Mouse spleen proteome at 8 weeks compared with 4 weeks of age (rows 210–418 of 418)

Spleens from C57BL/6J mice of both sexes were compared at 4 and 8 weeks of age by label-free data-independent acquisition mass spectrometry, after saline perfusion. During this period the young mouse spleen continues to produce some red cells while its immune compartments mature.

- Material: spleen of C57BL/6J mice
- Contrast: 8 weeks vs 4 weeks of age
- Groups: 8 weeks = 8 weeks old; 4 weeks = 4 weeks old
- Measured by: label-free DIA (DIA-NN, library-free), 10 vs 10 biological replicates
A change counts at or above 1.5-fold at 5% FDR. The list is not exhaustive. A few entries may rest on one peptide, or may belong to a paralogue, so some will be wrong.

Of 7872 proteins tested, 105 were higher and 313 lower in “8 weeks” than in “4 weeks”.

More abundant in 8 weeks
- Slpi [1.5-fold, 10/10 agree]
- Gstt1 [1.5-fold, 10/10 agree]
- Ufsp1 [1.5-fold, 2/2 agree]
- Ppbp [1.5-fold, 10/10 agree]
- Bst1 [1.5-fold, 10/10 agree]
- Fbxw17 [1.5-fold, 10/10 agree]

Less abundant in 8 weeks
- Myh10 [2-fold, 10/10 agree]
- Mcm5 [2-fold, 10/10 agree]
- Eln [2-fold, 9/9 agree]
- Pof1b [2-fold, 4/4 agree]
- Reep6 [2-fold, 7/7 agree]
- Atp1b2 [2-fold, 10/10 agree]
- Slfn14 [2-fold, 10/10 agree]
- Ncapg [2-fold, 10/10 agree]
- Rlig1 [2-fold, 8/9 agree]
- Mcm7 [2-fold, 10/10 agree]
- Sox6 [2-fold, 3/3 agree]
- Cep76 [1.9-fold, 7/8 agree]
- Kntc1 [1.9-fold, 6/6 agree]
- Tfdp1 [1.9-fold, 10/10 agree]
- Ncapd2 [1.9-fold, 10/10 agree]
- Smc2 [1.9-fold, 10/10 agree]
- Smc4 [1.9-fold, 10/10 agree]
- Kifc1 [1.9-fold, 10/10 agree]
- Sphk1 [1.9-fold, 9/9 agree]
- Ermap [1.9-fold, 10/10 agree]
- Rbm38 [1.9-fold, 10/10 agree]
- Knstrn [1.9-fold, 6/7 agree]
- Chaf1b [1.9-fold, 7/7 agree]
- Stmn2 [1.9-fold, 5/5 agree]
- Glrx5 [1.9-fold, 10/10 agree]
- Slc11a2 [1.9-fold, 8/8 agree]
- Uck2 [1.9-fold, 10/10 agree]
- Map1lc3b [1.9-fold, 10/10 agree]
- Pmf1 [1.9-fold, 10/10 agree]
- Kcnn4 [1.9-fold, 2/2 agree]
- Pole4 [1.9-fold, 6/6 agree]
- Tpx2 [1.9-fold, 6/6 agree]
- Cox11 [1.9-fold, 2/2 agree]
- Rab4a [1.9-fold, 6/6 agree]
- Rtp4 [1.9-fold, 4/4 agree]
- Kif20a [1.9-fold, 3/3 agree]
- Rsad2 [1.9-fold, 8/8 agree]
- Rbl1 [1.9-fold, 9/9 agree]
- Pomp [1.9-fold, 8/8 agree]
- Orc2 [1.9-fold, 10/10 agree]
- Gins3 [1.9-fold, 10/10 agree]
- Ppox [1.9-fold, 10/10 agree]
- Hells [1.9-fold, 10/10 agree]
- Herc1 [1.9-fold, 10/10 agree]
- Dna2 [1.9-fold, 7/7 agree]
- Kif4 [1.9-fold, 10/10 agree]
- Dixdc1 [1.9-fold, 8/8 agree]
- Prim1 [1.9-fold, 10/10 agree]
- Eapp [1.9-fold, 2/2 agree]
- Mcm3 [1.8-fold, 10/10 agree]
- Ldb1 [1.8-fold, 9/9 agree]
- Naf1 [1.8-fold, 4/4 agree]
- Rgs12 [1.8-fold, 7/7 agree]
- Ncapd3 [1.8-fold, 10/10 agree]
- Chek2 [1.8-fold, 10/10 agree]
- Pnp2 [1.8-fold, 10/10 agree]
- Gch1 [1.8-fold, 6/6 agree]
- Cldn13 [1.8-fold, 9/10 agree]
- Mrpl33 [1.8-fold, 10/10 agree]
- Mis12 [1.8-fold, 3/3 agree]
- Cuedc2 [1.8-fold, 9/10 agree]
- Rb1 [1.8-fold, 10/10 agree]
- Pola1 [1.8-fold, 10/10 agree]
- Pir [1.8-fold, 4/4 agree]
- Gins4 [1.8-fold, 8/8 agree]
- Ranbp10 [1.8-fold, 9/10 agree]
- Ube2t [1.8-fold, 5/5 agree]
- Psmb5 [1.8-fold, 10/10 agree]
- Exoc3l2 [1.8-fold, 6/8 agree]
- Ca1 [1.8-fold, 10/10 agree]
- Sec14l2 [1.8-fold, 10/10 agree]
- Wipi1 [1.8-fold, 5/6 agree]
- Suv39h1 [1.8-fold, 10/10 agree]
- Cdca5 [1.8-fold, 4/4 agree]
- Slbp [1.8-fold, 10/10 agree]
- Ppp1r3f [1.8-fold, 2/2 agree]
- Dnmt1 [1.8-fold, 10/10 agree]
- Aadat [1.8-fold, 7/7 agree]
- Rpl22l1 [1.8-fold, 10/10 agree]
- Ogfod3 [1.8-fold, 3/3 agree]
- Trim58 [1.8-fold, 6/6 agree]
- Pola2 [1.8-fold, 10/10 agree]
- Plod2 [1.8-fold, 9/9 agree]
- Usp1 [1.8-fold, 4/4 agree]
- Kctd17 [1.8-fold, 8/8 agree]
- Hmgb3 [1.7-fold, 10/10 agree]
- Bcl2l1 [1.7-fold, 9/10 agree]
- Kel [1.7-fold, 9/9 agree]
- Cpeb4 [1.7-fold, 9/10 agree]
- Heatr3 [1.7-fold, 10/10 agree]
- Ube2l6 [1.7-fold, 10/10 agree]
- Ubap2 [1.7-fold, 10/10 agree]
- Ltbp4 [1.7-fold, 10/10 agree]
- Timeless [1.7-fold, 10/10 agree]
- Aurkb [1.7-fold, 7/7 agree]
- DSCC1 [1.7-fold, 6/6 agree]
- 5430403G16Rik [1.7-fold, 2/2 agree]
- Topbp1 [1.7-fold, 10/10 agree]
- E2f4 [1.7-fold, 10/10 agree]
- Add2 [1.7-fold, 10/10 agree]
- P10404, MLV-related proviral Env polyprotein [1.7-fold, 10/10 agree]
- Rif1 [1.7-fold, 10/10 agree]
- Mrfap1 [1.7-fold, 10/10 agree]
- Pcyt1a [1.7-fold, 10/10 agree]
- Atad2 [1.7-fold, 10/10 agree]
- Bag2 [1.7-fold, 10/10 agree]
- Brca1 [1.7-fold, 4/4 agree]
- Cox17 [1.7-fold, 10/10 agree]
- Smarcad1 [1.7-fold, 10/10 agree]
- Med22 [1.7-fold, 6/6 agree]
- Bub1b [1.7-fold, 3/3 agree]
- Sparc [1.7-fold, 10/10 agree]
- Mad2l1 [1.7-fold, 10/10 agree]
- Memo1 [1.7-fold, 10/10 agree]
- Ccndbp1 [1.7-fold, 8/10 agree]
- Prim2 [1.7-fold, 10/10 agree]
- Asf1a [1.7-fold, 10/10 agree]
- Pole [1.7-fold, 5/5 agree]
- Ftsj1 [1.7-fold, 10/10 agree]
- Ybx3 [1.7-fold, 10/10 agree]
- Plk1 [1.7-fold, 7/7 agree]
- Nt5dc2 [1.7-fold, 10/10 agree]
- Mpst [1.7-fold, 10/10 agree]
- Gstm5 [1.7-fold, 10/10 agree]
- Epdr1 [1.7-fold, 10/10 agree]
- Crebzf [1.7-fold, 10/10 agree]
- Cdc27 [1.7-fold, 10/10 agree]
- Ppp2r1b [1.6-fold, 10/10 agree]
- Svip [1.6-fold, 10/10 agree]
- Prc1 [1.6-fold, 7/7 agree]
- Metap2 [1.6-fold, 10/10 agree]
- Dtymk [1.6-fold, 10/10 agree]
- Lyar [1.6-fold, 10/10 agree]
- Orc3 [1.6-fold, 10/10 agree]
- Cluh [1.6-fold, 10/10 agree]
- Cdc34 [1.6-fold, 10/10 agree]
- Foxo3 [1.6-fold, 10/10 agree]
- Minpp1 [1.6-fold, 10/10 agree]
- Mthfd2 [1.6-fold, 9/9 agree]
- Mthfd1 [1.6-fold, 10/10 agree]
- Abcb6 [1.6-fold, 10/10 agree]
- Tcf12 [1.6-fold, 10/10 agree]
- Cdc42ep3 [1.6-fold, 10/10 agree]
- St3gal6 [1.6-fold, 4/4 agree]
- Fam111a [1.6-fold, 8/8 agree]
- Knop1 [1.6-fold, 5/5 agree]
- Psmf1 [1.6-fold, 10/10 agree]
- Ppat [1.6-fold, 10/10 agree]
- Nmnat3 [1.6-fold, 8/8 agree]
- Slc7a5 [1.6-fold, 10/10 agree]
- Tmem9 [1.6-fold, 4/4 agree]
- Ncaph2 [1.6-fold, 10/10 agree]
- Atxn7l3b [1.6-fold, 10/10 agree]
- Ubac1 [1.6-fold, 10/10 agree]
- Akap1 [1.6-fold, 8/8 agree]
- Rfc4 [1.6-fold, 10/10 agree]
- Abcg2 [1.6-fold, 10/10 agree]
- LRWD1 [1.6-fold, 10/10 agree]
- Aqp1 [1.6-fold, 10/10 agree]
- Ezh2 [1.6-fold, 10/10 agree]
- Tcf3 [1.6-fold, 9/9 agree]
- Hat1 [1.6-fold, 10/10 agree]
- Nasp [1.6-fold, 10/10 agree]
- Morf4l2 [1.6-fold, 9/10 agree]
- Rfc2 [1.6-fold, 10/10 agree]
- Serinc1 [1.6-fold, 10/10 agree]
- Paat [1.6-fold, 9/10 agree]
- Fam241a [1.6-fold, 7/9 agree]
- Tusc1 [1.6-fold, 8/8 agree]
- Fv4 [1.6-fold, 10/10 agree]
- Tspan8 [1.6-fold, 4/4 agree]
- Otub2 [1.6-fold, 10/10 agree]
- Plaat3 [1.6-fold, 10/10 agree]
- Tlk1 [1.6-fold, 10/10 agree]
- Dnaja4 [1.5-fold, 8/9 agree]
- Dck [1.5-fold, 10/10 agree]
- Txndc9 [1.5-fold, 9/10 agree]
- Rfc3 [1.5-fold, 10/10 agree]
- Orc4 [1.5-fold, 10/10 agree]
- Ercc6l [1.5-fold, 10/10 agree]
- Tlk2 [1.5-fold, 8/9 agree]
- Rnaseh2a [1.5-fold, 10/10 agree]
- Chfr [1.5-fold, 10/10 agree]
- Pitrm1 [1.5-fold, 10/10 agree]
- Med21 [1.5-fold, 8/10 agree]
- Btf3 [1.5-fold, 10/10 agree]
- Impdh2 [1.5-fold, 10/10 agree]
- Cdk4 [1.5-fold, 10/10 agree]
- Wdr76 [1.5-fold, 10/10 agree]
- Or4c102 [1.5-fold, 8/9 agree]
- Abcf2 [1.5-fold, 10/10 agree]
- Bnip3l [1.5-fold, 9/10 agree]
- Ttll12 [1.5-fold, 10/10 agree]
- Stx17 [1.5-fold, 8/8 agree]
- Esf1 [1.5-fold, 10/10 agree]
- Caprin1 [1.5-fold, 10/10 agree]
- Stmn1 [1.5-fold, 10/10 agree]
- Lss [1.5-fold, 10/10 agree]
- Acsl1 [1.5-fold, 10/10 agree]
- Nenf [1.5-fold, 10/10 agree]
- Mrps25 [1.5-fold, 9/9 agree]
- Q8VCE4, Uncharacterized protein C9orf40 homolog [1.5-fold, 7/7 agree]
- Pi4k2b [1.5-fold, 4/4 agree]